## pro-1 – Pyrroline-5-carboxylate reductase in Neurospora crassa

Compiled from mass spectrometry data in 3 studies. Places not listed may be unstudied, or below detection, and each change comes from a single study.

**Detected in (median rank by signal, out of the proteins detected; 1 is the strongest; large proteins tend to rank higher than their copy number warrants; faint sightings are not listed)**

cultured cells	no. 1300 of 3200 (2 studies, 1300 to 1400)
conidia	no. 1600 of 3600 (1 study)
mycelium	no. 1800 of 3600 (1 study)